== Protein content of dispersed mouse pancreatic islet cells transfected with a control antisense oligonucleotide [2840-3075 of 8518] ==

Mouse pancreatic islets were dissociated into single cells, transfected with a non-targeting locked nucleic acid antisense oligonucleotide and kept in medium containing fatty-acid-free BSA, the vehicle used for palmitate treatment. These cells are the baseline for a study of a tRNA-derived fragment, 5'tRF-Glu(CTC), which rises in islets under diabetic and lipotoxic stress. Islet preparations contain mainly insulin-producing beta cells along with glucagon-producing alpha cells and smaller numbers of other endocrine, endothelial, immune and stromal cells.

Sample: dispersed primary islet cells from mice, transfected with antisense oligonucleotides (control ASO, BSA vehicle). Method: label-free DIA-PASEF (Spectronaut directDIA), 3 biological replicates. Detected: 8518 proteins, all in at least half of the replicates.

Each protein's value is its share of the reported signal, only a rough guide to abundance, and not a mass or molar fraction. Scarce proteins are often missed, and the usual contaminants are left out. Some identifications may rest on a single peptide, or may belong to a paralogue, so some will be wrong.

2840. Pcyt1a – Choline-phosphate cytidylyltransferase A [P49586]; 52 ppm
2841. Exoc8 – Exocyst complex component 8 [Q6PGF7]; 52 ppm
2842. Endog – Endonuclease G, mitochondrial [O08600]; 52 ppm
2843. Nfs1 – Cysteine desulfurase [Q9Z1J3]; 52 ppm
2844. Cav1 – Caveolin-1 [P49817]; 52 ppm
2845. H2bu2 – H2B.U histone 2 [Q9D2U9]; 52 ppm
2846. Pak4 – Serine/threonine-protein kinase PAK 4 [Q8BTW9]; 52 ppm
2847. Cpsf2 – Cleavage and polyadenylation specificity factor subunit 2 [O35218]; 52 ppm
2848. Gtf3c2 – General transcription factor IIIC, polypeptide 2, beta [D3Z7I0]; 52 ppm
2849. Mtnd1 – NADH-ubiquinone oxidoreductase chain 1 [P03888]; 52 ppm
2850. Clcc1 – Chloride channel CLIC-like protein 1 [Q99LI2]; 52 ppm
2851. Mbd2 – Methyl-CpG-binding domain protein 2 [Q9Z2E1]; 52 ppm
2852. Ascc2 – Activating signal cointegrator 1 complex subunit 2 [Q91WR3]; 52 ppm
2853. Tpst2 – Protein-tyrosine sulfotransferase 2 [O88856]; 52 ppm
2854. Hmgb2 – High mobility group protein B2 [P30681]; 52 ppm
2855. Dennd10 – DENN domain-containing protein 10 [Q9D8N2]; 52 ppm
2856. Igfals – Insulin-like growth factor-binding protein complex acid labile subunit [P70389]; 52 ppm
2857. Timm29 – Mitochondrial import inner membrane translocase subunit Tim29 [Q8BGX2]; 52 ppm
2858. Prrc2c – Proline-rich coiled-coil 2C [S4R2J9]; 52 ppm
2859. Vps39 – Vam6/Vps39-like protein [Q8R5L3]; 52 ppm
2860. Lcmt1 – Leucine carboxyl methyltransferase 1 [A2RTH5]; 52 ppm
2861. Mpst – 3-mercaptopyruvate sulfurtransferase [Q99J99]; 52 ppm
2862. Spr – Sepiapterin reductase [Q64105]; 52 ppm
2863. Smarca2 – SWI/SNF related, matrix associated, actin dependent regulator of chromatin, subfamily a, member 2 [H3BLH0]; 52 ppm
2864. Fry – FRY microtubule binding protein [A0A5F8MPN1]; 52 ppm
2865. Cacna1c – Voltage-dependent L-type calcium channel subunit alpha [A0A087WPP1]; 52 ppm
2866. Iws1 – Protein IWS1 homolog [Q8C1D8]; 52 ppm
2867. Mgat1 – Alpha-1,3-mannosyl-glycoprotein 2-beta-N-acetylglucosaminyltransferase [P27808]; 52 ppm
2868. Sh3gl1 – Endophilin-A2 [Q62419]; 52 ppm
2869. Scrn3 – Secernin-3 [Q3TMH2]; 52 ppm
2870. Tmod3 – Tropomodulin-3 [Q9JHJ0]; 52 ppm
2871. Atp5mj – ATP synthase F(0) complex subunit j, mitochondrial [P56379]; 52 ppm
2872. Cox5a – Cytochrome c oxidase subunit 5A, mitochondrial [P12787]; 52 ppm
2873. Hectd3 – E3 ubiquitin-protein ligase HECTD3 [Q3U487]; 52 ppm
2874. Kif5c – Kinesin heavy chain isoform 5C [P28738]; 52 ppm
2875. Zdhhc13 – Palmitoyltransferase ZDHHC13 [Q9CWU2]; 52 ppm
2876. Dhrs7b – Dehydrogenase/reductase SDR family member 7B [Q99J47]; 52 ppm
2877. Ostf1 – Osteoclast-stimulating factor 1 [Q62422]; 52 ppm
2878. Pes1 – Pescadillo homolog [Q9EQ61]; 52 ppm
2879. Rundc1 – RUN domain-containing protein 1 [Q0VDN7]; 52 ppm
2880. Fabp5 – Fatty acid-binding protein 5 [Q05816]; 52 ppm
2881. Wasf2 – Actin-binding protein WASF2 [Q8BH43]; 52 ppm
2882. Dcaf7 – DDB1- and CUL4-associated factor 7 [P61963]; 52 ppm
2883. Eif3k – Eukaryotic translation initiation factor 3 subunit K [Q9DBZ5]; 52 ppm
2884. Septin3 – Neuronal-specific septin-3 [Q9Z1S5]; 51 ppm
2885. Itga6 – Integrin alpha-6 [Q61739]; 51 ppm
2886. Ddx39a – ATP-dependent RNA helicase DDX39A [Q8VDW0]; 51 ppm
2887. Hap1 – Huntingtin-associated protein 1 [O35668]; 51 ppm
2888. Crk – Adapter molecule crk [Q64010]; 51 ppm
2889. Asb6 – Ankyrin repeat and SOCS box protein 6 [Q91ZU1]; 51 ppm
2890. Ahsa1 – Activator of 90 kDa heat shock protein ATPase homolog 1 [Q8BK64]; 51 ppm
2891. Wipi1 – WD repeat domain phosphoinositide-interacting protein 1 [Q8R3E3]; 51 ppm
2892. Serpini1 – Neuroserpin [O35684]; 51 ppm
2893. Cdc42bpg – Serine/threonine-protein kinase MRCK gamma [Q80UW5]; 51 ppm
2894. Nucks1 – Nuclear ubiquitous casein and cyclin-dependent kinase substrate 1 [Q80XU3]; 51 ppm
2895. Serinc1 – Serine incorporator 1 [Q9QZI8]; 51 ppm
2896. Fam162a – Protein FAM162A [Q9D6U8]; 51 ppm
2897. Tmlhe – Trimethyllysine dioxygenase, mitochondrial [Q91ZE0]; 51 ppm
2898. Rp1l1 – Retinitis pigmentosa 1-like 1 protein [Q8CGM2]; 51 ppm
2899. Pals2 – Protein PALS2 [Q9JLB0]; 51 ppm
2900. Crkl – Crk-like protein [P47941]; 51 ppm
2901. Tap2 – Antigen peptide transporter 2 [P36371]; 51 ppm
2902. Tmem30b – Cell cycle control protein 50B [Q8BHG3]; 51 ppm
2903. Cbr3 – Carbonyl reductase [NADPH] 3 [Q8K354]; 51 ppm
2904. Sh3kbp1 – SH3 domain-containing kinase-binding protein 1 [Q8R550]; 51 ppm
2905. Ric8a – Chaperone Ric-8A [Q3TIR3]; 51 ppm
2906. Deptor – DEP domain-containing mTOR-interacting protein [Q570Y9]; 51 ppm
2907. Gys1 – Glycogen [starch] synthase, muscle [Q9Z1E4]; 51 ppm
2908. Psmf1 – Proteasome inhibitor PI31 subunit [Q8BHL8]; 51 ppm
2909. Arl6 – ADP-ribosylation factor-like protein 6 [O88848]; 51 ppm
2910. Kif3a – Kinesin-like protein KIF3A [P28741]; 51 ppm
2911. Pds5b – Sister chromatid cohesion protein PDS5 homolog B [Q4VA53]; 51 ppm
2912. Uckl1 – Uridine-cytidine kinase-like 1 [Q91YL3]; 51 ppm
2913. Pex11b – Peroxisomal membrane protein 11B [Q9Z210]; 51 ppm
2914. Rtn1 – Reticulon-1 [Q8K0T0]; 51 ppm
2915. Ddx19a – ATP-dependent RNA helicase DDX19A [Q61655]; 51 ppm
2916. Enah – ENAH actin regulator [E9QKR1]; 51 ppm
2917. Crnkl1 – Crooked neck-like protein 1 [P63154]; 51 ppm
2918. Muc4 – Mucin 4 [A0A7N9VSW1]; 51 ppm
2919. Seh1l – Nucleoporin SEH1 [Q8R2U0]; 51 ppm
2920. Cnpy3 – Protein canopy homolog 3 [Q9DAU1]; 51 ppm
2921. Fam114a1 – Protein Noxp20 [Q9D281]; 51 ppm
2922. Ddx31 – ATP-dependent DNA helicase DDX31 [Q6NZQ2]; 50 ppm
2923. Trappc12 – Trafficking protein particle complex subunit 12 [Q8K2L8]; 50 ppm
2924. Glrx – Glutaredoxin-1 [Q9QUH0]; 50 ppm
2925. Kcnk16 – Potassium channel, subfamily K, member 16 [G5E845]; 50 ppm
2926. Ifit3 – Interferon-induced protein with tetratricopeptide repeats 3 [Q64345]; 50 ppm
2927. Thumpd3 – tRNA (guanine(6)-N(2))-methyltransferase THUMP3 [P97770]; 50 ppm
2928. Mta1 – Metastasis associated 1 [F8WHY8]; 50 ppm
2929. Cherp – Calcium homeostasis endoplasmic reticulum protein [Q8CGZ0]; 50 ppm
2930. Ubxn7 – UBX domain-containing protein 7 [G5E8R8]; 50 ppm
2931. Gc – Vitamin D-binding protein [P21614]; 50 ppm
2932. Ctif – CBP80/20-dependent translation initiation factor [E9Q1U6]; 50 ppm
2933. Ndufa5 – NADH dehydrogenase [ubiquinone] 1 alpha subcomplex subunit 5 [Q9CPP6]; 50 ppm
2934. Pip5k1c – Phosphatidylinositol 4-phosphate 5-kinase type-1 gamma [O70161]; 50 ppm
2935. Them6 – Protein THEM6 [Q80ZW2]; 50 ppm
2936. Tes – Testin [Q3ULB1]; 50 ppm
2937. Celf2 – CUGBP, Elav-like family member 2 [A0AAA9WVX7]; 50 ppm
2938. Brsk2 – Serine/threonine-protein kinase BRSK2 [Q69Z98]; 50 ppm
2939. Ube2n – Ubiquitin-conjugating enzyme E2 N [P61089]; 50 ppm
2940. Rgl3 – Ral guanine nucleotide dissociation stimulator-like 3 [Q3UYI5]; 50 ppm
2941. Rbmxl1 – RNA binding motif protein, X-linked-like-1 [Q91VM5]; 50 ppm
2942. Ptcd3 – Small ribosomal subunit protein mS39 [Q14C51]; 50 ppm
2943. Cc2d1b – Coiled-coil and C2 domain-containing protein 1B [Q8BRN9]; 50 ppm
2944. Cd200 – OX-2 membrane glycoprotein [O54901]; 50 ppm
2945. Pkdcc – Extracellular tyrosine-protein kinase PKDCC [Q5RJI4]; 50 ppm
2946. Tdrd7 – Tudor domain-containing protein 7 [Q8K1H1]; 50 ppm
2947. Pdcd5 – Programmed cell death protein 5 [P56812]; 50 ppm
2948. Bcs1l – Mitochondrial chaperone BCS1 [Q9CZP5]; 50 ppm
2949. Afg3l1 – Mitochondrial inner membrane m-AAA protease component AFG3L1 [Q920A7]; 50 ppm
2950. Nif3l1 – NIF3-like protein 1 [Q9EQ80]; 50 ppm
2951. Vps11 – Vacuolar protein sorting-associated protein 11 homolog [Q91W86]; 50 ppm
2952. Dap – Death-associated protein 1 [Q91XC8]; 50 ppm
2953. Maged2 – MAGE family member D2 [Q9ER67]; 50 ppm
2954. Spryd7 – SPRY domain-containing protein 7 [Q3TFQ1]; 50 ppm
2955. Slc2a1 – Solute carrier family 2, facilitated glucose transporter member 1 [P17809]; 50 ppm
2956. Parp4 – Protein mono-ADP-ribosyltransferase PARP4 [E9PYK3]; 50 ppm
2957. Clybl – Citramalyl-CoA lyase, mitochondrial [Q8R4N0]; 50 ppm
2958. Tanc2 – Protein TANC2 [A2A690]; 50 ppm
2959. Meak7 – MTOR-associated protein MEAK7 [Q8K0P3]; 49 ppm
2960. Fam3c – Protein FAM3C [Q91VU0]; 49 ppm
2961. Vipas39 – Spermatogenesis-defective protein 39 homolog [Q8BGQ1]; 49 ppm
2962. Uggt2 – UDP-glucose glycoprotein glucosyltransferase 2 [E9Q4X2]; 49 ppm
2963. Pbrm1 – Protein polybromo-1 [Q8BSQ9]; 49 ppm
2964. Arhgef7 – Rho guanine nucleotide exchange factor 7 [Q9ES28]; 49 ppm
2965. Tap1 – Antigen peptide transporter 1 [P21958]; 49 ppm
2966. Eloc – Elongin-C [P83940]; 49 ppm
2967. Nat10 – RNA cytidine acetyltransferase [Q8K224]; 49 ppm
2968. Ndufa7 – NADH dehydrogenase [ubiquinone] 1 alpha subcomplex subunit 7 [Q9Z1P6]; 49 ppm
2969. Exog – Nuclease EXOG, mitochondrial [Q8C163]; 49 ppm
2970. Cyfip2 – Cytoplasmic FMR1-interacting protein 2 [Q5SQX6]; 49 ppm
2971. Cers6 – Ceramide synthase 6 [Q8C172]; 49 ppm
2972. Exosc6 – Exosome complex component MTR3 [Q8BTW3]; 49 ppm
2973. Ncbp2as2 – Ncbp2 antisense 2 (head to head) [A0A0J9YTR2]; 49 ppm
2974. Cd47 – Leukocyte surface antigen CD47 [A0A2R8W6P0]; 49 ppm
2975. Ripk1 – Receptor-interacting serine/threonine-protein kinase 1 [Q60855]; 49 ppm
2976. Trmt44 – Probable tRNA (uracil-O(2)-)-methyltransferase [Q9D2Q2]; 49 ppm
2977. Bckdha – 2-oxoisovalerate dehydrogenase subunit alpha [Q3U3J1]; 49 ppm
2978. Tsfm – Elongation factor Ts, mitochondrial [Q9CZR8]; 49 ppm
2979. Fibp – Acidic fibroblast growth factor intracellular-binding protein [Q9JI19]; 49 ppm
2980. Sart1 – U4/U6.U5 tri-snRNP-associated protein 1 [Q9Z315]; 49 ppm
2981. Mcf2l – Mcf.2 transforming sequence-like [E9QPM7]; 49 ppm
2982. Rpp21 – Ribonuclease P protein subunit p21 [Q8R040]; 49 ppm
2983. Acap2 – Arf-GAP with coiled-coil, ANK repeat and PH domain-containing protein 2 [Q6ZQK5]; 49 ppm
2984. Armcx3 – Armadillo repeat-containing X-linked protein 3 [Q8BHS6]; 49 ppm
2985. Rbl2 – Retinoblastoma-like protein 2 [Q64700]; 49 ppm
2986. Sash1 – SAM and SH3 domain-containing protein 1 [P59808]; 49 ppm
2987. Iqgap2 – Ras GTPase-activating-like protein IQGAP2 [Q3UQ44]; 49 ppm
2988. Gss – Glutathione synthetase [P51855]; 49 ppm
2989. Gnb4 – Guanine nucleotide-binding protein subunit beta-4 [P29387]; 49 ppm
2990. Cox5b – Cytochrome c oxidase subunit 5B, mitochondrial [P19536]; 49 ppm
2991. Gstz1 – maleylacetoacetate isomerase [A0A1Y7VJZ2]; 49 ppm
2992. Upf3b – UPF3 regulator of nonsense transcripts homolog B (yeast) [Q3ULL6]; 49 ppm
2993. Ndufaf3 – NADH dehydrogenase [ubiquinone] 1 alpha subcomplex assembly factor 3 [Q9JKL4]; 49 ppm
2994. Arfrp1 – ADP-ribosylation factor-related protein 1 [Q8BXL7]; 49 ppm
2995. Lgals12 – Galectin-12 [Q91VD1]; 49 ppm
2996. Cltrn – Collectrin [Q9ESG4]; 49 ppm
2997. Skt – Sickle tail protein [A2AQ25]; 49 ppm
2998. Vamp3 – Vesicle-associated membrane protein 3 [P63024]; 49 ppm
2999. Wbp11 – WW domain-binding protein 11 [Q923D5]; 49 ppm
3000. Elp5 – Elongator complex protein 5 [Q99L85]; 49 ppm
3001. Wdr6 – tRNA (34-2'-O)-methyltransferase regulator WDR6 [Q99ME2]; 49 ppm
3002. Cops7b – COP9 signalosome complex subunit 7b [Q8BV13]; 49 ppm
3003. Tmem160 – Transmembrane protein 160 [Q9D938]; 49 ppm
3004. Isg20 – Interferon-stimulated gene 20 kDa protein [Q9JL16]; 48 ppm
3005. Ddhd2 – Triacylglycerol hydrolase DDHD2 [Q80Y98]; 48 ppm
3006. Dnm3 – Dynamin-3 [Q8BZ98]; 48 ppm
3007. Tmem19 – Transmembrane protein 19 [Q91W52]; 48 ppm
3008. Ptpra – Receptor-type tyrosine-protein phosphatase alpha [Q91V35]; 48 ppm
3009. Mbp – Myelin basic protein [P04370]; 48 ppm
3010. Pafah2 – Platelet-activating factor acetylhydrolase 2, cytoplasmic [Q8VDG7]; 48 ppm
3011. Chka – Choline kinase alpha [O54804]; 48 ppm
3012. Zswim8 – Zinc finger SWIM domain-containing protein 8 [Q3UHH1]; 48 ppm
3013. Mios – GATOR2 complex protein MIOS [Q8VE19]; 48 ppm
3014. Inppl1 – Phosphatidylinositol 3,4,5-trisphosphate 5-phosphatase 2 [Q6P549]; 48 ppm
3015. Arhgef2 – Rho guanine nucleotide exchange factor 2 [Q60875]; 48 ppm
3016. Galnt12 – Polypeptide N-acetylgalactosaminyltransferase 12 [Q8BGT9]; 48 ppm
3017. Plcxd3 – PI-PLC X domain-containing protein 3 [Q8BLJ3]; 48 ppm
3018. Chmp2a – Charged multivesicular body protein 2a [Q9DB34]; 48 ppm
3019. Akt1 – RAC-alpha serine/threonine-protein kinase [P31750]; 48 ppm
3020. Epn1 – Epsin-1 [Q80VP1]; 48 ppm
3021. Rras – Ras-related protein R-Ras [P10833]; 48 ppm
3022. Lin7c – Protein lin-7 homolog C [O88952]; 48 ppm
3023. Chic1 – Cysteine-rich hydrophobic domain-containing protein 1 [Q8CBW7]; 48 ppm
3024. Nek7 – Serine/threonine-protein kinase Nek7 [Q9ES74]; 48 ppm
3025. Csnk2a2 – Casein kinase II subunit alpha' [O54833]; 48 ppm
3026. Kpna2 – Importin subunit alpha-1 [P52293]; 48 ppm
3027. Ascc1 – Activating signal cointegrator 1 complex subunit 1 [Q9D8Z1]; 48 ppm
3028. Selenoi – Ethanolaminephosphotransferase 1 [Q80TA1]; 48 ppm
3029. Rufy2 – RUN and FYVE domain-containing protein 2 [Q8R4C2]; 48 ppm
3030. Mrtfb – Myocardin-related transcription factor B [P59759]; 48 ppm
3031. Amdhd2 – N-acetylglucosamine-6-phosphate deacetylase [Q8JZV7]; 48 ppm
3032. Gabarap – Gamma-aminobutyric acid receptor-associated protein [Q9DCD6]; 48 ppm
3033. Braf – Serine/threonine-protein kinase B-raf [P28028]; 48 ppm
3034. Gpr180 – Integral membrane protein GPR180 [Q8BPS4]; 48 ppm
3035. Bclaf1 – Bcl-2-associated transcription factor 1 [Q8K019]; 48 ppm
3036. Mrps30 – Large ribosomal subunit protein mL65 [Q9D0G0]; 48 ppm
3037. Thumpd1 – THUMP domain-containing protein 1 [Q99J36]; 48 ppm
3038. Lsm12 – Protein LSM12 [Q9D0R8]; 48 ppm
3039. Erp27 – Endoplasmic reticulum resident protein 27 [Q9D8U3]; 48 ppm
3040. Lyz1 – Lysozyme C-1 [P17897]; 48 ppm
3041. Slc35a3 – UDP-N-acetylglucosamine transporter [Q8R1T4]; 48 ppm
3042. Dym – Dymeclin [Q8CHY3]; 48 ppm
3043. Eml3 – Echinoderm microtubule-associated protein-like 3 [Q8VC03]; 48 ppm
3044. Polb – DNA polymerase beta [Q8K409]; 48 ppm
3045. Plrg1 – Pleiotropic regulator 1 [Q922V4]; 48 ppm
3046. Zc3hav1 – Zinc finger CCCH type, antiviral 1 [D3Z5I1]; 47 ppm
3047. Pqbp1 – Polyglutamine-binding protein 1 [Q91VJ5]; 47 ppm
3048. Tbc1d7 – TBC1 domain family member 7 [Q9D0K0]; 47 ppm
3049. Mthfsl – 5-formyltetrahydrofolate cyclo-ligase [L7N466]; 47 ppm
3050. mt-Nd2 – NADH-ubiquinone oxidoreductase chain 2 [P03893]; 47 ppm
3051. Cisd3 – CDGSH iron-sulfur domain-containing protein 3, mitochondrial [B1AR13]; 47 ppm
3052. Elac2 – Zinc phosphodiesterase ELAC protein 2 [Q80Y81]; 47 ppm
3053. Ppip5k2 – Inositol hexakisphosphate and diphosphoinositol-pentakisphosphate kinase 2 [Q6ZQB6]; 47 ppm
3054. Robo2 – Roundabout homolog 2 [Q7TPD3]; 47 ppm
3055. Tnr – Tenascin-R [Q8BYI9]; 47 ppm
3056. Dnajc1 – DnaJ homolog subfamily C member 1 [Q61712]; 47 ppm
3057. Gcsh – Glycine cleavage system H protein, mitochondrial [Q91WK5]; 47 ppm
3058. Edem3 – ER degradation-enhancing alpha-mannosidase-like protein 3 [Q2HXL6]; 47 ppm
3059. Ppp1r12c – Protein phosphatase 1 regulatory subunit 12C [Q3UMT1]; 47 ppm
3060. Gpx2 – Glutathione peroxidase [A0A0R4J111]; 47 ppm
3061. Aspscr1 – Tether containing UBX domain for GLUT4 [Q8VBT9]; 47 ppm
3062. Ube2r2 – Ubiquitin-conjugating enzyme E2 R2 [Q6ZWZ2]; 47 ppm
3063. Timm22 – Mitochondrial import inner membrane translocase subunit Tim22 [Q9CQ85]; 47 ppm
3064. Fam20a – Pseudokinase FAM20A [Q8CID3]; 47 ppm
3065. Efr3a – Protein EFR3 homolog A [Q8BG67]; 47 ppm
3066. Mt2 – Metallothionein-2 [P02798]; 47 ppm
3067. Ush1c – USH1 protein network component harmonin [A0A0R4J0Z8]; 47 ppm
3068. Samhd1 – Deoxynucleoside triphosphate triphosphohydrolase SAMHD1 [Q60710]; 47 ppm
3069. Mtap – S-methyl-5'-thioadenosine phosphorylase [Q9CQ65]; 47 ppm
3070. Nelfcd – Negative elongation factor D [Q922L6]; 47 ppm
3071. Slc12a7 – Solute carrier family 12 member 7 [Q9WVL3]; 47 ppm
3072. Pde4dip – Phosphodiesterase 4D interacting protein (myomegalin) [E9Q1A0]; 47 ppm
3073. Klc3 – Kinesin light chain 3 [Q91W40]; 47 ppm
3074. Mrpl15 – Large ribosomal subunit protein uL15m [Q9CPR5]; 47 ppm
3075. Mov10 – Putative helicase MOV-10 [P23249]; 47 ppm